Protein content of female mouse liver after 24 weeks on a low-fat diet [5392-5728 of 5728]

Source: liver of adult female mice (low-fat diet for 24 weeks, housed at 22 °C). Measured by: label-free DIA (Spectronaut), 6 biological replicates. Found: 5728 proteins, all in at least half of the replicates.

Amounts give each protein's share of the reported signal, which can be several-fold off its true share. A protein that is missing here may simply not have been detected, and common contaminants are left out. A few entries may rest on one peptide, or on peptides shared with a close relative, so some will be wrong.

Rank	Gene	Abundance (ppm)	Detected in
5392	Pip4p1	1.3	3/6
5393	Otud7b	1.3	3/6
5394	Faim	1.3	5/6
5395	Q80WR5	1.3	6/6
5396	Smad4	1.3	3/6
5397	C8a	1.3	3/6
5398	Wdr44	1.2	6/6
5399	Sqle	1.2	4/6
5400	Rpp30	1.2	5/6
5401	Epha2	1.2	3/6
5402	Tvp23b	1.2	3/6
5403	Phlda1	1.2	4/6
5404	Nup42	1.2	3/6
5405	Ints2	1.2	3/6
5406	Tmcc1	1.2	5/6
5407	Arhgap18	1.2	6/6
5408	Ints11	1.2	5/6
5409	Zfp2	1.2	3/6
5410	Sash1	1.2	3/6
5411	Klhl25	1.2	3/6
5412	Tmem70	1.2	6/6
5413	Mettl13	1.2	3/6
5414	Sparc	1.2	4/6
5415	Rhag	1.2	6/6
5416	Smug1	1.2	4/6
5417	Rrp12	1.2	5/6
5418	Ddhd1	1.2	5/6
5419	Rnf31	1.2	5/6
5420	Slc9a1	1.2	5/6
5421	Smpd1	1.2	5/6
5422	Spast	1.2	5/6
5423	Ash2l	1.2	4/6
5424	Zng1	1.2	5/6
5425	Trim26	1.2	5/6
5426	Coil	1.2	5/6
5427	Dmap1	1.2	5/6
5428	Cux1	1.2	4/6
5429	Icmt	1.2	6/6
5430	Hycc2	1.2	4/6
5431	Pgm5	1.2	4/6
5432	Snx8	1.2	4/6
5433	Fpgs	1.2	4/6
5434	Pcid2	1.2	6/6
5435	Cic	1.2	5/6
5436	Retreg2	1.2	4/6
5437	Bcl7c	1.1	5/6
5438	Mfsd3	1.1	6/6
5439	Reps2	1.1	4/6
5440	Ston1	1.1	5/6
5441	Insig2	1.1	6/6
5442	Cdk17	1.1	3/6
5443	Ddx51	1.1	4/6
5444	Phaf1	1.1	3/6
5445	Cyria	1.1	4/6
5446	Rngtt	1.1	6/6
5447	Pak4	1.1	6/6
5448	Nrn1	1.1	6/6
5449	Itgam	1.1	5/6
5450	Polr3f	1.1	4/6
5451	Nkiras2	1.1	4/6
5452	Zc3hc1	1.1	5/6
5453	Gnl2	1.1	4/6
5454	Arhgef18	1.1	5/6
5455	Plekhf2	1.1	4/6
5456	Arfrp1	1.1	4/6
5457	Ccdc91	1.1	3/6
5458	Atg2b	1.1	4/6
5459	Cc2d1b	1.1	4/6
5460	Kdm2a	1.1	5/6
5461	Trappc9	1.1	3/6
5462	Toe1	1.1	4/6
5463	Lpin1	1.1	4/6
5464	Msrb3	1.1	3/6
5465	Cyp2c55	1.1	5/6
5466	Ddx50	1.1	5/6
5467	Rcor1	1.1	4/6
5468	Arhgap24	1.1	3/6
5469	Pde6d	1	5/6
5470	Fgd4	1	3/6
5471	Kifc3	1	4/6
5472	Dicer1	1	6/6
5473	Smarcd1	1	5/6
5474	Hgh1	1	4/6
5475	Nol6	1	5/6
5476	Elp5	1	3/6
5477	Sh2b1	1	3/6
5478	Tmem63b	1	4/6
5479	Fchsd2	1	4/6
5480	Trmt61a	1	6/6
5481	Rcc1l	1	4/6
5482	Il18	1	4/6
5483	Clcn3	1	4/6
5484	Akap8l	1	5/6
5485	Tbl3	1	5/6
5486	Myo7a	1	4/6
5487	Nrf1	1	3/6
5488	Tgfbrap1	1	5/6
5489	Nup188	1	4/6
5490	Gpalpp1	1	3/6
5491	Parg	0.98	4/6
5492	Mtmr9	0.98	4/6
5493	Cant1	0.98	4/6
5494	Ly6d	0.97	4/6
5495	Trim24	0.97	4/6
5496	Itga6	0.97	3/6
5497	Sugp1	0.97	5/6
5498	Ppil4	0.96	4/6
5499	Mapkap1	0.95	3/6
5500	Rsrp1	0.94	4/6
5501	Q922M7	0.93	3/6
5502	Taf6	0.93	3/6
5503	Rprd2	0.93	4/6
5504	Anxa13	0.92	4/6
5505	Hdac10	0.92	3/6
5506	Abi3	0.92	3/6
5507	Was	0.92	4/6
5508	Arl6ip6	0.91	3/6
5509	Ankrd44	0.91	5/6
5510	Zbtb7a	0.91	3/6
5511	Bloc1s4	0.91	3/6
5512	Fez2	0.91	4/6
5513	Dpp8	0.9	5/6
5514	Adcy9	0.9	5/6
5515	Serpine2	0.9	3/6
5516	Mfge8	0.88	5/6
5517	Golt1b	0.88	5/6
5518	Exog	0.87	5/6
5519	Vps54	0.87	4/6
5520	Mcl1	0.87	5/6
5521	Nip7	0.86	4/6
5522	Gtf2e1	0.86	6/6
5523	Smarcc1	0.86	4/6
5524	Nnt	0.86	4/6
5525	Sirpa	0.85	3/6
5526	Ctu1	0.85	5/6
5527	Ggps1	0.85	4/6
5528	Tspan14	0.85	6/6
5529	Ramac	0.84	4/6
5530	Phf11	0.84	4/6
5531	Usp46	0.84	5/6
5532	Med18	0.84	3/6
5533	Dennd1a	0.84	3/6
5534	Nfx1	0.84	3/6
5535	Fam3a	0.84	3/6
5536	Nagpa	0.83	4/6
5537	Pop7	0.83	4/6
5538	Ralgapa2	0.83	6/6
5539	Rnaseh2b	0.82	4/6
5540	Rab3a	0.8	4/6
5541	Pag1	0.8	6/6
5542	Cd163	0.8	3/6
5543	Grcc10	0.8	5/6
5544	Fcgr4	0.8	6/6
5545	Mfap4	0.79	4/6
5546	Txnrd3	0.79	5/6
5547	Sccpdh	0.79	3/6
5548	Fundc1	0.79	4/6
5549	Cfap36	0.78	3/6
5550	Apba3	0.78	6/6
5551	Rbm12b1	0.76	4/6
5552	Fmnl1	0.76	3/6
5553	Dcun1d2	0.75	3/6
5554	Trip6	0.75	3/6
5555	Vps50	0.75	5/6
5556	Ndufaf6	0.75	4/6
5557	TCAIM	0.75	3/6
5558	Itfg2	0.75	3/6
5559	Dgkz	0.74	5/6
5560	Fam32a	0.74	3/6
5561	Ccnk	0.74	4/6
5562	Trit1	0.74	3/6
5563	Uhrf2	0.74	4/6
5564	Ccnh	0.74	3/6
5565	Slc43a2	0.73	5/6
5566	Pfkfb2	0.73	4/6
5567	Ghr	0.73	4/6
5568	Soat1	0.72	4/6
5569	Ddx56	0.72	5/6
5570	Maged1	0.71	6/6
5571	Ncor2	0.71	4/6
5572	Ints12	0.71	6/6
5573	Irak1	0.71	4/6
5574	Adam9	0.7	5/6
5575	Ap5m1	0.7	3/6
5576	Ppan	0.7	6/6
5577	Brat1	0.7	5/6
5578	Wdr7	0.7	3/6
5579	Psd3	0.7	5/6
5580	Smg9	0.7	6/6
5581	Znf24	0.69	3/6
5582	Ppp1r14b	0.69	4/6
5583	Uaca	0.69	4/6
5584	Prepl	0.69	3/6
5585	Mlf2	0.69	4/6
5586	Heatr5a	0.68	3/6
5587	Nrp1	0.67	4/6
5588	Specc1l	0.67	5/6
5589	Sp110	0.67	4/6
5590	Usp33	0.67	5/6
5591	Fmnl3	0.66	3/6
5592	Mapk8	0.66	3/6
5593	Vti1a	0.64	4/6
5594	Proser2	0.64	4/6
5595	Gpn1	0.64	3/6
5596	Pdlim2	0.64	3/6
5597	Serpina7	0.64	4/6
5598	Rrp8	0.63	3/6
5599	Slc25a19	0.63	6/6
5600	B4gat1	0.62	4/6
5601	Tex10	0.62	4/6
5602	Ubl3	0.62	3/6
5603	Tbk1	0.62	4/6
5604	Plekhg3	0.61	5/6
5605	Map2k5	0.61	3/6
5606	Xrcc4	0.61	4/6
5607	Slc12a4	0.6	3/6
5608	Zbtb33	0.6	3/6
5609	Q3UE31	0.6	4/6
5610	Osbpl2	0.6	3/6
5611	Cop1	0.6	3/6
5612	Usp25	0.6	3/6
5613	Nrbp1	0.59	5/6
5614	Dimt1	0.59	3/6
5615	Alg6	0.58	3/6
5616	Kat7	0.57	4/6
5617	Pard6b	0.57	3/6
5618	Pnpla6	0.57	5/6
5619	Pnpla7	0.57	3/6
5620	Wwc1	0.57	3/6
5621	Irf9	0.56	3/6
5622	C1galt1c1	0.56	4/6
5623	Anapc2	0.56	4/6
5624	Map3k2	0.55	4/6
5625	Rhbdd1	0.55	4/6
5626	Zc3h13	0.54	4/6
5627	Loxl4	0.54	3/6
5628	Irf5	0.54	3/6
5629	Camp	0.53	4/6
5630	Notch2	0.53	3/6
5631	Slc37a2	0.53	3/6
5632	Ppp1r9b	0.52	4/6
5633	Ncoa6	0.52	4/6
5634	Znf512	0.52	4/6
5635	Tax1bp1	0.52	3/6
5636	Bcar3	0.51	3/6
5637	Grtp1	0.5	3/6
5638	Rasgrp2	0.5	4/6
5639	Gkap1	0.5	3/6
5640	Actr5	0.5	3/6
5641	Rc3h1	0.49	3/6
5642	Dbn1	0.49	3/6
5643	Mtmr6	0.49	3/6
5644	App	0.48	4/6
5645	Mx1	0.48	3/6
5646	Flt4	0.48	3/6
5647	Lrch3	0.47	3/6
5648	Anks1a	0.47	4/6
5649	Saysd1	0.47	4/6
5650	Xaf1	0.46	4/6
5651	Gramd2b	0.46	5/6
5652	Pdpk1	0.46	3/6
5653	Myo1g	0.46	3/6
5654	Lmbrd2	0.45	3/6
5655	Pigb	0.45	3/6
5656	Nkap	0.44	3/6
5657	Rps6ka4	0.44	3/6
5658	Phgdh	0.42	3/6
5659	Ppara	0.42	3/6
5660	Qrich1	0.42	3/6
5661	Dop1a	0.41	3/6
5662	Fcn1	0.41	4/6
5663	Keap1	0.41	4/6
5664	Rchy1	0.41	3/6
5665	Rgs10	0.4	4/6
5666	Banp	0.4	3/6
5667	Tnfaip2	0.38	3/6
5668	Kalrn	0.38	4/6
5669	Fntb	0.38	3/6
5670	Trim2	0.38	4/6
5671	Ltv1	0.38	3/6
5672	Tnfaip8l1	0.37	3/6
5673	Prkg1	0.37	3/6
5674	Irf2	0.37	3/6
5675	Tmem41b	0.37	3/6
5676	Orm2	0.36	3/6
5677	Rcbtb2	0.36	3/6
5678	Dxo	0.36	3/6
5679	Slfn5	0.34	4/6
5680	Mst1	0.34	3/6
5681	Uri1	0.33	4/6
5682	Wtap	0.32	3/6
5683	Lrrc41	0.32	4/6
5684	Cyp46a1	0.32	6/6
5685	Arhgef6	0.32	3/6
5686	Sbno1	0.32	3/6
5687	Sp1	0.31	4/6
5688	Enpp6	0.31	3/6
5689	Q80X32	0.31	4/6
5690	Jmjd8	0.3	3/6
5691	Cyth4	0.3	3/6
5692	Sowahc	0.3	4/6
5693	Dennd2b	0.29	3/6
5694	Gp5	0.28	3/6
5695	Pofut2	0.28	3/6
5696	Slc17a2	0.28	4/6
5697	Cdk13	0.27	3/6
5698	Fhip1b	0.27	3/6
5699	Cpne2	0.27	3/6
5700	Limd2	0.26	3/6
5701	Bloc1s6	0.24	3/6
5702	Pomt1	0.24	4/6
5703	Txnl4a	0.23	3/6
5704	Pno1	0.23	5/6
5705	Gfra1	0.22	4/6
5706	Dusp12	0.22	3/6
5707	Edem2	0.22	3/6
5708	Pde4dip	0.22	4/6
5709	Cpd	0.21	4/6
5710	Zyg11b	0.21	3/6
5711	Trmt11	0.21	4/6
5712	Hyal1	0.2	4/6
5713	Rpp38	0.19	3/6
5714	Tbc1d1	0.19	3/6
5715	Pias1	0.19	3/6
5716	Znrd2	0.18	3/6
5717	Riox1	0.17	3/6
5718	Wdr74	0.17	3/6
5719	Sp3	0.17	3/6
5720	Cep43	0.17	3/6
5721	Rrp36	0.15	3/6
5722	Kat8	0.12	3/6
5723	Gle1	0.11	3/6
5724	Rab11fip1	0.11	3/6
5725	Bcl7b	0.098	3/6
5726	Ankrd46	0.092	3/6
5727	Ccnt1	0.081	3/6
5728	Znf219	0.046	3/6